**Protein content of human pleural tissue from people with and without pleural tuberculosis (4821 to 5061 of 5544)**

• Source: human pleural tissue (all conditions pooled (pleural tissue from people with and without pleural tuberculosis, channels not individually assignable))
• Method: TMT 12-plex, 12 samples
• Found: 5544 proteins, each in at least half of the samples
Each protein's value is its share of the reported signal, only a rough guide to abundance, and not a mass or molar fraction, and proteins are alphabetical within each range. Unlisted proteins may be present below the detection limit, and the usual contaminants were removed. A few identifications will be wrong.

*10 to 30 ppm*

| Gene | Protein |
| --- | --- |
| AARSD1 | Alanyl-tRNA editing protein Aarsd1 |
| ABCC9 | ATP-binding cassette sub-family C member 9 |
| ABL1 | Tyrosine-protein kinase ABL1 |
| ACOX2 | Peroxisomal acyl-coenzyme A oxidase 2 |
| ACTBL2 | Beta-actin-like protein 2 |
| ACTR1B | Beta-centractin |
| ADAM28 | Disintegrin and metalloproteinase domain-containing protein 28 |
| ADIRF | Adipogenesis regulatory factor |
| ADISSP | Adipose-secreted signaling protein |
| AFG1L | AFG1-like ATPase |
| ALG12 | Dol-P-Man:Man(7)GlcNAc(2)-PP-Dol alpha-1,6-mannosyltransferase |
| ANP32E | Acidic leucine-rich nuclear phosphoprotein 32 family member E |
| AP4M1 | AP-4 complex subunit mu-1 |
| AP5Z1 | AP-5 complex subunit zeta-1 |
| ARID2 | AT-rich interactive domain-containing protein 2 |
| ATG12 | Ubiquitin-like protein ATG12 |
| AZI2 | 5-azacytidine-induced protein 2 |
| B4GALT4 | Beta-1,4-galactosyltransferase 4 |
| BANP | Protein BANP |
| BCAS3 | BCAS3 microtubule associated cell migration factor |
| BOK | Bcl-2-related ovarian killer protein |
| BYSL | Bystin |
| C1QTNF5 | Complement C1q tumor necrosis factor-related protein 5 |
| CAMSAP1 | Calmodulin-regulated spectrin-associated protein 1 |
| CAMSAP2 | Calmodulin-regulated spectrin-associated protein 2 |
| CAPS | Calcyphosin |
| CARD19 | Caspase recruitment domain-containing protein 19 |
| CARD6 | Caspase recruitment domain-containing protein 6 |
| CARMIL1 | F-actin-uncapping protein LRRC16A |
| CCL21 | C-C motif chemokine 21 |
| CD5 | T-cell surface glycoprotein CD5 |
| CD55 | Complement decay-accelerating factor |
| CDH6 | Cadherin-6 |
| CDK1 | Cyclin-dependent kinase 1 |
| CDK13 | Cyclin-dependent kinase 13 |
| CGREF1 | Cell growth regulator with EF hand domain protein 1 |
| CHCHD4 | Mitochondrial intermembrane space import and assembly protein 40 |
| CHPF | Chondroitin sulfate synthase 2 |
| CMTM3 | CKLF-like MARVEL transmembrane domain-containing protein 3 |
| CNPY4 | Protein canopy homolog 4 |
| CNTNAP1 | Contactin-associated protein 1 |
| CNTRL | Centriolin |
| COMMD6 | COMM domain-containing protein 6 |
| CST3 | Cystatin-C |
| CSTB | Cystatin-B |
| CXCL12 | Stromal cell-derived factor 1 |
| DCAF13 | DDB1- and CUL4-associated factor 13 |
| DCAKD | Dephospho-CoA kinase domain-containing protein |
| DCBLD2 | Discoidin, CUB and LCCL domain-containing protein 2 |
| DCTPP1 | dCTP pyrophosphatase 1 |
| DHODH | Dihydroorotate dehydrogenase (quinone), mitochondrial |
| DHX58 | ATP-dependent RNA helicase DHX58 |
| DIPK2A | Divergent protein kinase domain 2A |
| DIS3L2 | DIS3-like exonuclease 2 |
| DOK1 | Docking protein 1 |
| DPP8 | Dipeptidyl peptidase 8 |
| DROSHA | Ribonuclease 3 |
| DSG2 | Desmoglein-2 |
| DUSP12 | Dual specificity protein phosphatase 12 |
| EHBP1 | EH domain-binding protein 1 |
| EIF4E2 | Eukaryotic translation initiation factor 4E type 2 |
| EIF4E3 | Eukaryotic translation initiation factor 4E type 3 |
| EP300 | Histone acetyltransferase p300 |
| EPB41L1 | Band 4.1-like protein 1 |
| EPM2AIP1 | EPM2A-interacting protein 1 |
| EPPK1 | Epiplakin |
| ERCC5 | DNA excision repair protein ERCC-5 |
| ERF | ETS domain-containing transcription factor ERF |
| FAM177A1 | Protein FAM177A1 |
| FARS2 | Phenylalanine--tRNA ligase, mitochondrial |
| FCSK | L-fucose kinase |
| FDX2 | Ferredoxin-2, mitochondrial |
| FGD6 | FYVE, RhoGEF and PH domain-containing protein 6 |
| FKBP14 | Peptidyl-prolyl cis-trans isomerase FKBP14 |
| FNBP1L | Formin-binding protein 1-like |
| FOXJ2 | Forkhead box protein J2 |
| GALC | Galactocerebrosidase |
| GASK1B | Golgi-associated kinase 1B |
| GGT5 | Glutathione hydrolase 5 proenzyme |
| GIMAP2 | GTPase IMAP family member 2 |
| GIPC1 | PDZ domain-containing protein GIPC1 |
| GNG12 | Guanine nucleotide-binding protein G(I)/G(S)/G(O) subunit gamma-12 |
| GNLY | Granulysin |
| GRAMD1A | Protein Aster-A |
| GSPT2 | Eukaryotic peptide chain release factor GTP-binding subunit ERF3B |
| GSTM1 | Glutathione S-transferase Mu 1 |
| GTF3C4 | General transcription factor 3C polypeptide 4 |
| HDDC3 | Guanosine-3',5'-bis(diphosphate) 3'-pyrophosphohydrolase MESH1 |
| HERC1 | Probable E3 ubiquitin-protein ligase HERC1 |
| HERC3 | Probable E3 ubiquitin-protein ligase HERC3 |
| HERC5 | E3 ISG15--protein ligase HERC5 |
| HMG20B | SWI/SNF-related matrix-associated actin-dependent regulator of chromatin subfamily E member 1-related |
| HYCC1 | Hyccin |
| IGLV2-23 | Immunoglobulin lambda variable 2-23 |
| IL1R2 | Interleukin-1 receptor type 2 |
| IL6 | Interleukin-6 |
| IMP3 | U3 small nucleolar ribonucleoprotein protein IMP3 |
| IMPA2 | Inositol monophosphatase 2 |
| ING4 | Inhibitor of growth protein 4 |
| INTS11 | Integrator complex subunit 11 |
| INTS8 | Integrator complex subunit 8 |
| IRF2BPL | Probable E3 ubiquitin-protein ligase IRF2BPL |
| ISLR | Immunoglobulin superfamily containing leucine-rich repeat protein |
| ITFG1 | T-cell immunomodulatory protein |
| ITPA | Inosine triphosphate pyrophosphatase |
| JAK3 | Tyrosine-protein kinase JAK3 |
| KAT2B | Histone acetyltransferase KAT2B |
| KCMF1 | E3 ubiquitin-protein ligase KCMF1 |
| KDM2A | Lysine-specific demethylase 2A |
| KLC2 | Kinesin light chain 2 |
| KRI1 | Protein KRI1 homolog |
| LDAH | Lipid droplet-associated hydrolase |
| LFNG | Beta-1,3-N-acetylglucosaminyltransferase lunatic fringe |
| LGALSL | Galectin-related protein |
| LHFPL2 | LHFPL tetraspan subfamily member 2 protein |
| LRATD2 | Protein LRATD2 |
| LSM2 | U6 snRNA-associated Sm-like protein LSm2 |
| MACO1 | Macoilin |
| MAP2K4 | Dual specificity mitogen-activated protein kinase kinase 4 |
| MAPKAP1 | Target of rapamycin complex 2 subunit MAPKAP1 |
| MFF | Mitochondrial fission factor |
| MFN1 | Mitofusin-1 |
| MGARP | Protein MGARP |
| MIER1 | Mesoderm induction early response protein 1 |
| MORF4L2 | Mortality factor 4-like protein 2 |
| MRI1 | Methylthioribose-1-phosphate isomerase |
| MRPL10 | Large ribosomal subunit protein uL10m |
| MRPL41 | Large ribosomal subunit protein mL41 |
| MRPS25 | Small ribosomal subunit protein mS25 |
| MRPS26 | Small ribosomal subunit protein mS26 |
| MS4A1 | B-lymphocyte antigen CD20 |
| MTCL2 | Microtubule cross-linking factor 2 |
| MVK | Mevalonate kinase |
| MXRA8 | Matrix remodeling-associated protein 8 |
| NDC80 | Kinetochore protein NDC80 homolog |
| NDUFA4 | Cytochrome c oxidase subunit NDUFA4 |
| NFKBIB | NF-kappa-B inhibitor beta |
| NFS1 | Cysteine desulfurase |
| NHLRC3 | NHL repeat-containing protein 3 |
| NOS1AP | Carboxyl-terminal PDZ ligand of neuronal nitric oxide synthase protein |
| NRF1 | Nuclear respiratory factor 1 |
| NRXN1 | Neurexin-1 |
| NT5C | 5'(3')-deoxyribonucleotidase, cytosolic type |
| NUBP1 | Cytosolic Fe-S cluster assembly factor NUBP1 |
| NUDT18 | 8-oxo-dGDP phosphatase NUDT18 |
| OLFML2B | Olfactomedin-like protein 2B |
| PAIP2 | Polyadenylate-binding protein-interacting protein 2 |
| PANK2 | Pantothenate kinase 2, mitochondrial |
| PDE4A | 3',5'-cyclic-AMP phosphodiesterase 4A |
| PELP1 | Proline-, glutamic acid- and leucine-rich protein 1 |
| PEX11B | Peroxisomal membrane protein 11B |
| PHACTR4 | Phosphatase and actin regulator 4 |
| PHKA2 | Phosphorylase b kinase regulatory subunit alpha, liver isoform |
| PIR | Pirin |
| PLD1 | Phospholipase D1 |
| PNPLA8 | Calcium-independent phospholipase A2-gamma |
| POLE3 | DNA polymerase epsilon subunit 3 |
| POLR3A | DNA-directed RNA polymerase III subunit RPC1 |
| POU2F1 | POU domain, class 2, transcription factor 1 |
| PPP2R5B | Serine/threonine-protein phosphatase 2A 56 kDa regulatory subunit beta isoform |
| PPP2R5E | Serine/threonine-protein phosphatase 2A 56 kDa regulatory subunit epsilon isoform |
| PROC | Vitamin K-dependent protein C |
| PSME3IP1 | PSME3-interacting protein |
| PTER | N-acetyltaurine hydrolase |
| PTGDS | Prostaglandin-H2 D-isomerase |
| REEP4 | Receptor expression-enhancing protein 4 |
| RFLNA | Refilin-A |
| RIN1 | Ras and Rab interactor 1 |
| RPA3 | Replication protein A 14 kDa subunit |
| RPL37A | Large ribosomal subunit protein eL43 |
| RPS6KA5 | Ribosomal protein S6 kinase alpha-5 |
| RREB1 | Ras-responsive element-binding protein 1 |
| RTF2 | Replication termination factor 2 |
| RUNX1 | Runt-related transcription factor 1 |
| S100A12 | Protein S100-A12 |
| SAP130 | Histone deacetylase complex subunit SAP130 |
| SESTD1 | SEC14 domain and spectrin repeat-containing protein 1 |
| SETD2 | Histone-lysine N-methyltransferase SETD2 |
| SFN | 14-3-3 protein sigma |
| SFTPB | Pulmonary surfactant-associated protein B |
| SFXN4 | Sideroflexin-4 |
| SH3BP5L | SH3 domain-binding protein 5-like |
| SHOC2 | Leucine-rich repeat protein SHOC-2 |
| SIRPB1 | Signal-regulatory protein beta-1 |
| SIRT1 | NAD-dependent protein deacetylase sirtuin-1 |
| SLC1A4 | Neutral amino acid transporter A |
| SLC27A4 | Long-chain fatty acid transport protein 4 |
| SLC39A10 | Zinc transporter ZIP10 |
| SLC7A8 | Large neutral amino acids transporter small subunit 2 |
| SLIRP | SRA stem-loop-interacting RNA-binding protein, mitochondrial |
| SMNDC1 | Survival of motor neuron-related-splicing factor 30 |
| SMOC2 | SPARC-related modular calcium-binding protein 2 |
| SNRPF | Small nuclear ribonucleoprotein F |
| SPARCL1 | SPARC-like protein 1 |
| SPAST | Spastin |
| SPOUT1 | 28S rRNA (uridine-N(3))-methyltransferase |
| SPPL2A | Signal peptide peptidase-like 2A |
| SPRYD4 | SPRY domain-containing protein 4 |
| SRSF12 | Serine/arginine-rich splicing factor 12 |
| SRSF2 | Serine/arginine-rich splicing factor 2 |
| STEEP1 | STING ER exit protein |
| STK39 | STE20/SPS1-related proline-alanine-rich protein kinase |
| STXBP1 | Syntaxin-binding protein 1 |
| SUGP1 | SURP and G-patch domain-containing protein 1 |
| TADA3 | Transcriptional adapter 3 |
| TAF10 | Transcription initiation factor TFIID subunit 10 |
| TAF5 | Transcription initiation factor TFIID subunit 5 |
| TBC1D10B | TBC1 domain family member 10B |
| TBRG4 | FAST kinase domain-containing protein 4 |
| TIMM23B | Mitochondrial import inner membrane translocase subunit Tim23B |
| TLK2 | Serine/threonine-protein kinase tousled-like 2 |
| TLR4 | Toll-like receptor 4 |
| TMEM209 | Transmembrane protein 209 |
| TMUB1 | Transmembrane and ubiquitin-like domain-containing protein 1 |
| TNRC6B | Trinucleotide repeat-containing gene 6B protein |
| TRAF7 | E3 ubiquitin-protein ligase TRAF7 |
| TRAPPC12 | Trafficking protein particle complex subunit 12 |
| TRIM14 | Tripartite motif-containing protein 14 |
| TRIM33 | E3 ubiquitin-protein ligase TRIM33 |
| TRIM5 | Tripartite motif-containing protein 5 |
| TSC22D4 | TSC22 domain family protein 4 |
| TYK2 | Non-receptor tyrosine-protein kinase TYK2 |
| UBQLN1 | Ubiquilin-1 |
| UBR3 | E3 ubiquitin-protein ligase UBR3 |
| UPF3B | Regulator of nonsense transcripts 3B |
| UQCC1 | Ubiquinol-cytochrome c reductase complex assembly factor 1 |
| URB1 | Nucleolar pre-ribosomal-associated protein 1 |
| UTP4 | U3 small nucleolar RNA-associated protein 4 homolog |
| VIPAS39 | Spermatogenesis-defective protein 39 homolog |
| VNN1 | Pantetheinase |
| VNN2 | Pantetheine hydrolase VNN2 |
| WDR33 | pre-mRNA 3' end processing protein WDR33 |
| WDSUB1 | WD repeat, SAM and U-box domain-containing protein 1 |
| XPC | DNA repair protein complementing XP-C cells |
| YIF1A | Protein YIF1A |
| YME1L1 | ATP-dependent zinc metalloprotease YME1L1 |
| ZBED1 | E3 SUMO-protein ligase ZBED1 |
| ZC3HAV1L | Zinc finger CCCH-type antiviral protein 1-like |
| ZNF185 | Zinc finger protein 185 |
| ZNF512 | Zinc finger protein 512 |
| ZNF512B | Zinc finger protein 512B |